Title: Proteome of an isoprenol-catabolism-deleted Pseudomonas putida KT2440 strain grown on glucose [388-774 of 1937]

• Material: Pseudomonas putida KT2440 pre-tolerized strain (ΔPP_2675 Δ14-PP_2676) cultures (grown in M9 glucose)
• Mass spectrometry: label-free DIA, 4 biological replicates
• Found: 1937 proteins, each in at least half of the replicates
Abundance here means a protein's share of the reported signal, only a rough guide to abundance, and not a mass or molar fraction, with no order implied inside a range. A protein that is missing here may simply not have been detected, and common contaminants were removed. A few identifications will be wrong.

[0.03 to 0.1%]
acdA (Acyl-CoA dehydrogenase); aceA (Isocitrate lyase); algB (Alginate biosynthesis transcriptional regulatory protein AlgB); algP (Alginate regulatory protein AlgP); algY (Alginate biosynthesis negative regulator, serine protease AlgY); anr (Transcriptional regulator Anr); arcC (Carbamate kinase); argF (Ornithine carbamoyltransferase); argJ (Arginine biosynthesis bifunctional protein ArgJ); atpC (ATP synthase epsilon chain); atpH (ATP synthase subunit delta); bamD (Outer membrane protein assembly factor BamD); bfr (Ferroxidase); bioB (Biotin synthase); cafA (Cytoplasmic axial filament protein); cbpA (Curved DNA-binding protein); ccoO-1 (Cytochrome c oxidase, cbb3-type, subunit II); ccoP-1 (Cbb3-type cytochrome c oxidase subunit); cheA (Histidine kinase).
cheW (Purine-binding chemotaxis protein CheW); cheZ (Protein phosphatase CheZ); chrR (Quinone reductase); clpP (ATP-dependent Clp protease proteolytic subunit); cmk (Cytidylate kinase); cspD (Cold-shock protein CspD); csrA (Translational regulator CsrA); cyoB (Cytochrome o ubiquinol oxidase, subunit I); cysB (Transcriptional regulator CysB); dapF-1 (Diaminopimelate epimerase); dcd (dCTP deaminase); ddlB (D-alanine--D-alanine ligase B); der (GTPase Der); dksA (RNA polymerase-binding transcription factor DksA); dnaA (Chromosomal replication initiator protein DnaA); dnaJ (Chaperone protein DnaJ); dxs (1-deoxy-D-xylulose-5-phosphate synthase); fabD (Malonyl CoA-acyl carrier protein transacylase); fabF (3-oxoacyl-[acyl-carrier-protein] synthase 2).
fadB1x (Enoyl-CoA hydratase/isomerase FadB1x); fbp (Fructose-1,6-bisphosphatase class 1); ffh (Signal recognition particle protein); fklB-1 (Peptidyl-prolyl cis-trans isomerase); folD2 (Bifunctional protein FolD 2); fpvA (Outer membrane ferripyoverdine receptor); ftsY (Signal recognition particle receptor FtsY); fumC (Fumarate hydratase class II); fur (Transcriptional regulator Fur); fusB (Elongation factor G 2); gcd (Glucose dehydrogenase (Pyrroloquinoline-quinone)); gcvT-1 (Aminomethyltransferase); glgP (Alpha-1,4 glucan phosphorylase); glgX (Glycogen operon protein GlgX homolog); glk (Glucokinase); glmM (Phosphoglucosamine mutase); glmS (Glutamine--fructose-6-phosphate aminotransferase [isomerizing]); glnE (Bifunctional glutamine synthetase adenylyltransferase/adenylyl-removing enzyme); gloA (Lactoylglutathione lyase).
glyQ (Glycine--tRNA ligase alpha subunit); gnd (6-phosphogluconate dehydrogenase); gntP (Gluconate transporter); gor (Glutathione reductase); gpsA (Glycerol-3-phosphate dehydrogenase [NAD(P)+]); hemB-1 (Delta-aminolevulinic acid dehydratase); hemK (Release factor glutamine methyltransferase); hemL (Glutamate-1-semialdehyde 2,1-aminomutase); hemY (HemY protein); hexR (HTH-type transcriptional regulator HexR); hfq (RNA-binding protein Hfq); hisB (Imidazoleglycerol-phosphate dehydratase); hisZ (ATP phosphoribosyltransferase regulatory subunit); hldE (Bifunctional protein HldE); hrpA (ATP-dependent helicase HrpA); hsdM (Type I restriction-modification system, M subunit); hslO (33 kDa chaperonin); ibpA (Heat-shock protein IbpA); iscU (Iron-sulfur cluster assembly scaffold protein IscU).
ispB (Octylprenyl diphosphate synthase); katA (Catalase); kguK (2-ketogluconate kinase); lepA (Elongation factor 4); ligA (DNA ligase); lipA (Lipoyl synthase); lolA (Outer-membrane lipoprotein carrier protein); lsfA (Antioxidant protein LsfA); lysA-2 (Diaminopimelate decarboxylase); malQ (4-alpha-glucanotransferase); map (Methionine aminopeptidase); metY (O-acetylhomoserine sulfhydrylase); metZ (O-succinylhomoserine sulfhydrylase); mmsA-1 (Methylmalonate-semialdehyde dehydrogenase); mnmG (tRNA uridine 5-carboxymethylaminomethyl modification enzyme MnmG); mpl (UDP-N-acetylmuramate:L-alanyl-gamma-D-glutamyl-meso-diaminopimelate ligase); msrA (Peptide methionine sulfoxide reductase MsrA); murC (UDP-N-acetylmuramate--L-alanine ligase); murF (UDP-N-acetylmuramoyl-tripeptide--D-alanyl-D-alanine ligase).
mutS (DNA mismatch repair protein MutS); nadC (Nicotinate-nucleotide pyrophosphorylase); nadE (NH(3)-dependent NAD(+) synthetase); nspC (Carboxynorspermidine/carboxyspermidine decarboxylase); nuoB (NADH-quinone oxidoreductase subunit B); obg (GTPase Obg); ohr (Organic hydroperoxide resistance protein); ompR-1 (DNA-binding response regulator OmpR); oprH (Outer membrane protein H1); panC (Pantothenate synthetase); parB (Probable chromosome-partitioning protein ParB); parC (DNA topoisomerase 4 subunit A); petA (Ubiquinol-cytochrome c reductase iron-sulfur subunit); petC (Ubiquinol--cytochrome c reductase, cytochrome c1); phaA (Poly(3-hydroxyalkanoate) polymerase 1); pheA (Chorismate mutase/prephenate dehydratase); pheS (Phenylalanine--tRNA ligase alpha subunit); potG (Polyamine-transporting ATPase); ppc (Phosphoenolpyruvate carboxylase).
ppiC-2 (Peptidyl-prolyl cis-trans isomerase C); ppnP (Pyrimidine/purine nucleoside phosphorylase); ppx (Exopolyphosphatase); PP_0018 (TIGR04255 family protein); PP_0168 (Surface adhesion protein, putative); PP_0188 (Uroporphyrin-III C-methyltransferase, putative); PP_0203 (Tabtoxinine-beta-lactam limiting dipeptidase, putative); PP_0245 (S1 RNA binding domain protein); PP_0321 (L-threonine aldolase); PP_0368 (Acyl-CoA dehydrogenase, putative); PP_0396 (UPF0229 protein PP_0396); PP_0564 (DUF2333 family protein); PP_0586 (Heavy metal translocating P-type ATPase); PP_0596 (Beta-alanine--pyruvate transaminase); PP_0693 (Chromosome partitioning protein ParA); PP_0750 (Aminopeptidase); PP_0753 (Lipoprotein, putative); PP_0855 (Ancillary SecYEG translocon subunit); PP_0864 (Ornithine decarboxylase, putative).
PP_0885 (Dipeptide ABC transporter, periplasmic peptide-binding protein); PP_0909 (Imelysin-like domain-containing protein); PP_0953 (ABC transporter, ATP-binding protein, putative); PP_1081 (Glutaredoxin); PP_1111 (Synthetase, putative); PP_1113 (Pyridoxal-phosphate dependent enzyme family protein); PP_1121 (OmpA family protein); PP_1230 (DUF945 domain-containing protein); PP_1291 (PhoH family protein); PP_1309 (Z-ring associated protein G); PP_1314 (Oxidoreductase, aldo/keto reductase family); PP_1322 (Lipoprotein, putative); PP_1347 (Glutathione S-transferase family protein); PP_1352 (Nucleotide-binding protein PP_1352); PP_1389 (Oxaloacetate decarboxylase); PP_1488 (Methyl-accepting chemotaxis transducer); PP_1588 (Aminotransferase, class I); PP_1616 (D-isomer specific 2-hydroxyacid dehydrogenase family protein); PP_1635 (DNA-binding response regulator).
PP_1720 (Alcohol dehydrogenase, zinc-containing); PP_1726 (ABC transporter, periplasmic binding protein); PP_1752 (Polyphosphate kinase-2-related domain-containing protein); PP_1779 (Lipopolysaccharide ABC export system, ATP-binding protein); PP_1787 (Tetratricopeptide repeat protein); PP_1792 (Glycosyl transferase, group 2 family protein); PP_1794 (DUF4214 domain-containing protein); PP_1816 (Alcohol dehydrogenase, zinc-containing); PP_1845 (Enoyl-CoA hydratase/isomerase family protein); PP_1872 (Aminotransferase, class I); PP_1893 (Acyl-CoA dehydrogenase, putative); PP_1993 (Motility protein fimV); PP_2084 (Putative 4-hydroxy-4-methyl-2-oxoglutarate aldolase); PP_2105 (DUF883 domain-containing protein); PP_2131 (ABC transporter, ATP-binding protein); PP_2152 (Glycerophosphoryl diester phosphodiesterase, putative); PP_2187 (Universal stress protein family); PP_2292 (Uncharacterized protein); PP_2310 (Methyl-accepting chemotaxis transducer).
PP_2320 (L,D-TPase catalytic domain-containing protein); PP_2335 (Citrate synthase); PP_2336 (Aconitate hydratase, putative); PP_2867 (Pyridine nucleotide-disulphide oxidoreductase family protein); PP_2932 (Amidase family protein); PP_3095 (Chaperone-associated ATPase, putative); PP_3104 (Uncharacterized protein); PP_3108 (Rhs-related protein); PP_3127 (Exopolysaccharide transport protein, putative); PP_3248 (Dyp-type peroxidase family protein); PP_3288 (Universal stress protein family); PP_3384 (Gluconate 2-dehydrogenase gamma subunit); PP_3431 (ThiJ/PfpI family protein); PP_3611 (Uncharacterized protein); PP_3680 (OLD protein-like TOPRIM domain-containing protein); PP_3693 (Transcriptional regulator MvaT, P16 subunit, putative); PP_3706 (ATP-grasp fold RimK-type domain-containing protein); PP_3754 (Beta-ketothiolase); PP_3779 (Transcriptional regulator, LysR family).
PP_3788 (Non-ribosomal peptide synthetase, putative); PP_3904 (Uncharacterized protein); PP_3988 (ATP-binding protein); PP_4034 (N-carbamoyl-beta-alanine amidohydrolase, putative); PP_4037 (Glutamate synthase, small subunit, putative); PP_4038 (Dihydroorotate dehydrogenase family protein); PP_4150 (Peptide ABC transporter, ATP-binding protein); PP_4178 (Dienelactone hydrolase family protein); PP_4283 (Transcriptional regulator, GntR family); PP_4305 (Periplasmic thiosulfate-binding protein); PP_4486 (Basic amino acid ABC transporter, periplasmic basic amino acid-binding protein); PP_4506 (Nitroreductase family protein); PP_4532 (ATP-dependent RNA helicase, DEAD box family); PP_4545 (3-oxoacyl-(Acyl-carrier-protein) synthase III, putative); PP_4573 (ATPase, AAA family); PP_4575 (Urea amidolyase-related protein); PP_4588 (Nitroreductase family protein); PP_4696 (Nitrogen regulation protein NR(I)); PP_4798 (Membrane-bound lytic murein transglycosylase, putative).
PP_4862 (Oxidoreductase, short chain dehydrogenase/reductase family); PP_4881 (Iron ABC transporter, periplasmic iron-binding protein, putative); PP_4898 (tRNA threonylcarbamoyladenosine biosynthesis protein TsaE); PP_4931 (FAD dependent oxidoreductase domain-containing protein); PP_4959 (Sensory box protein/response regulator); PP_4975 (Long-chain acyl-CoA thioester hydrolase family protein); PP_4981 (UPF0312 protein PP_4981); PP_5024 (Amino acid ABC transporter, periplasmic amino acid-binding protein); PP_5058 (Carboxyl-terminal protease); PP_5077 (SPOR domain-containing protein); PP_5118 (Thiosulfate sulfurtransferase, putative); PP_5187 (Thiamine triphosphatase); PP_5206 (Membrane fusion protein); PP_5278 (Aldehyde dehydrogenase family protein); PP_5283 (Periplasmic dipeptide-binding protein, putative); PP_5309 (Transcriptional regulator, LysR family); prfC (Peptide chain release factor 3); proA (Gamma-glutamyl phosphate reductase); proB (Glutamate 5-kinase).
proC-2 (Pyrroline-5-carboxylate reductase); prpB (2-methylisocitrate lyase); purE (N5-carboxyaminoimidazole ribonucleotide mutase); purK (N5-carboxyaminoimidazole ribonucleotide synthase); pyrD (Dihydroorotate dehydrogenase (quinone)); pyrE (Orotate phosphoribosyltransferase); pyrH (Uridylate kinase); quiP (Acyl-homoserine lactone acylase QuiP); ribBA-1 (3,4-dihydroxy-2-butanone 4-phosphate synthase); rlmE (Ribosomal RNA large subunit methyltransferase E); rmlC (dTDP-4-dehydrorhamnose 3,5-epimerase); rmlD (dTDP-4-dehydrorhamnose reductase); rpe (Ribulose-phosphate 3-epimerase); rpmG (Large ribosomal subunit protein bL33); rpmI (Large ribosomal subunit protein bL35); rpoN (RNA polymerase sigma-54 factor); rpsO (Small ribosomal subunit protein uS15); sdhC (Succinate dehydrogenase, cytochrome b556 subunit); selA (L-seryl-tRNA(Sec) selenium transferase).
speA (Biosynthetic arginine decarboxylase); spoT (Guanosine-3',5'-bis(Diphosphate) 3'-pyrophosphohydrolase); sthA (Soluble pyridine nucleotide transhydrogenase); tgt (Queuine tRNA-ribosyltransferase); thiG (Thiazole synthase); tldD (TldD protein); trpC (Indole-3-glycerol phosphate synthase); trpD (Anthranilate phosphoribosyltransferase); trx-1 (Thioredoxin); ubiD (3-octaprenyl-4-hydroxybenzoate carboxy-lyase); ubiE (Ubiquinone/menaquinone biosynthesis C-methyltransferase UbiE); uvrA (UvrABC system protein A); uvrD (DNA helicase); xanA (Phosphomannomutase); xpt (Xanthine phosphoribosyltransferase); yajC (Preprotein translocase, YajC subunit); ycgR (Flagellar brake protein YcgR); ychF (Ribosome-binding ATPase YchF); ydiJ (D-2-hydroxyglutarate dehydrogenase).
yidC (Membrane protein insertase YidC); zipA (Cell division protein ZipA).

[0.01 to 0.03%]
algC (Phosphomannomutase/phosphoglucomutase); argA (Amino-acid acetyltransferase); aroC (Chorismate synthase); betB (Betaine aldehyde dehydrogenase); bioD (ATP-dependent dethiobiotin synthetase BioD); cadA-2 (Cadmium translocating P-type ATPase); copB (Copper resistance protein B); crc (Catabolite repression control protein); cstA (Carbon starvation protein CstA); cumA (Multicopper oxidase); cysG (Siroheme synthase); cysH (Phosphoadenosine phosphosulfate reductase); dnaB (Replicative DNA helicase); dnaE (DNA-directed DNA polymerase); fabA (3-hydroxydecanoyl-[acyl-carrier-protein] dehydratase); fadB (Fatty acid oxidation complex subunit alpha); fadD (Long-chain-fatty-acid-CoA ligase); folE1 (GTP cyclohydrolase 1 1).
folP (Dihydropteroate synthase); fruB (Phosphotransferase system, fructose-specific EI/HPr/EIIA components); fruR (Fructose transport system repressor FruR); ftsK (DNA translocase FtsK); glgA (Glycogen synthase); gltR-2 (DNA-binding response regulator GltR); glxR (2-hydroxy-3-oxopropionate reductase); gshB (Glutathione synthetase); hemE (Uroporphyrinogen decarboxylase); hemN (Coproporphyrinogen-III oxidase); hflX (GTPase HflX); hprA (Glycerate dehydrogenase); hsdR (Type I restriction-modification system, R subunit); ispH (4-hydroxy-3-methylbut-2-enyl diphosphate reductase); kdsB (3-deoxy-manno-octulosonate cytidylyltransferase); lipB (Octanoyltransferase); mmsA-2 (Methylmalonate semialdehyde dehydrogenase); moaB-1 (Molybdenum cofactor biosynthesis protein B).
mupP (N-acetylmuramic acid 6-phosphate phosphatase); murD (UDP-N-acetylmuramoylalanine--D-glutamate ligase); ntrC (Two-component response regulator NtrC); nuoI (NADH-quinone oxidoreductase subunit I); omlA (Outer membrane protein assembly factor BamE); parE (DNA topoisomerase 4 subunit B); phaJ1 (Enoyl-CoA hydratase, R-specific); potF-1 (Putrescine ABC transporter, periplasmic putrescine-binding protein); PP_0111 (Sco1/SenC family protein); PP_0167 (Toxin secretion ATP-binding protein); PP_0282 (Amino acid ABC transporter, periplasmic amino acid-binding protein); PP_0395 (Type IV piliation protein); PP_0428 (HIT family protein); PP_0482 (Ferroxidase); PP_0574 (DNA-binding response regulator, LuxR family); PP_0591 (Adenine deaminase); PP_0711 (Hydrolase, isochorismatase family); PP_0725 (TPR domain protein).
PP_0759 (Peptidase M48 domain-containing protein); PP_0765 (Adhesin); PP_0773 (OmpA family protein); PP_0806 (Surface adhesion protein, putative); PP_0957 (Arabinose 5-phosphate isomerase); PP_1098 (ATP-binding protein, Mrp/Nbp35 family); PP_1134 (FAD-dependent protein C-terminal domain-containing protein); PP_1232 (Putative beta-barrel assembly-enhancing protease); PP_1245 (SH3b domain-containing protein); PP_1423 (tRNA-modifying protein YgfZ); PP_1502 (OmpA family protein); PP_1795 (Uncharacterized protein); PP_1876 (ATP/GTP-binding protein of the AAA+ family); PP_1908 (Peptidase, putative); PP_1983 (Sensory box protein); PP_2132 (Universal stress protein); PP_2325 (2-dehydropantoate 2-reductase); PP_2355 (Response regulator).
PP_2364 (Peptidase M14 domain-containing protein); PP_2933 (Glutathione S-transferase family protein); PP_2947 (Transcriptional regulator MvaT, P16 subunit, putative); PP_3145 (DUF3313 domain-containing protein); PP_3491 (Enoly-coenzyme A hydratase/isomerase family protein); PP_3496 (Endoribonuclease L-PSP); PP_3558 (Amino acid transporter, periplasmic amino acid-binding protein, putative); PP_3620 (Cofactor of beta-methylthiolation of ribosomal protein S12); PP_3638 (Acyl-CoA dehydrogenase, putative); PP_3705 (Uncharacterized protein); PP_3707 (DUF6602 domain-containing protein); PP_4053 (Glycosyl hydrolase, putative); PP_4054 (DUF2934 domain-containing protein); PP_4147 (Peptide ABC transporter, periplamic peptide-binding protein); PP_4259 (Iron-sulfur cluster-binding protein); PP_4379 (3-oxoacyl-(Acyl-carrier-protein) synthase III); PP_4642 (Cyclic diguanosine monophosphate-binding protein); PP_4646 (Ferredoxin--NADP+ reductase, putative).
PP_4704 (DUF748 domain-containing protein); PP_4789 (Metal ion transporter, putative); PP_4867 (Branched-chain amino acid ABC transporter, periplasmic amino acid-binding protein); PP_4937 (Toluene tolerance protein); PP_5008 (Polyhydroxyalkanoate granule-associated protein GA1); PP_5127 (Ribosomal RNA large subunit methyltransferase I); PP_5182 (Aminotransferase, class III); PP_5183 (Glutamine synthetase, putative); PP_5201 (UPF0149 protein PP_5201); PP_5232 (Transcriptional regulator SutA RNAP-binding domain-containing protein); PP_5295 (YicC family protein); PP_5304 (Lipoprotein, putative); PP_5311 (Signal transduction protein); PP_5353 (Tim44-like domain-containing protein); pqqC (Pyrroloquinoline-quinone synthase); pta (Phosphate acetyltransferase); ptxS (HTH-type transcriptional regulator PtxS); purU-2 (Formyltetrahydrofolate deformylase).
pyrF (Orotidine 5'-phosphate decarboxylase); rhdA-2 (Sulfurtransferase); ribD (Riboflavin biosynthesis protein RibD); rlmN (Dual-specificity RNA methyltransferase RlmN); rpoZ (DNA-directed RNA polymerase subunit omega); rsmI (Ribosomal RNA small subunit methyltransferase I); trhO (tRNA uridine(34) hydroxylase); ttgA (Probable efflux pump periplasmic linker TtgA); ubiG (Ubiquinone biosynthesis O-methyltransferase); vacJ (VacJ lipoprotein); xenB (Xenobiotic reductase B).